== Plasmodium falciparum PF3D7_1243500 Vacuolar-sorting protein SNF7, putative ==

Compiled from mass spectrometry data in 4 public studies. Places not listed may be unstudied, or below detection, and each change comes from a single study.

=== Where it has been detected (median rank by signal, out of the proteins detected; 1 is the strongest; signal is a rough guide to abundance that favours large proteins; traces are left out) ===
- stage V gametocytes | #1100 of 2300 (1 study)
- cultured cells | #2300 of 3900 (2 studies, 2200 to 2500)
- asexual blood stage (Plasmodium falciparum with Homo sapiens) | #3000 of 5900 (1 study)

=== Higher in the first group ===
- GD1 knockout vs wild type, day 5, in Plasmodium falciparum gametocytes in cultured human red blood cells: 1.6× (n=5)
- DPL deletion vs wild type, day 9, in Plasmodium falciparum IGP2 gametocytes in cultured human red blood cells: 1.6× (n=4)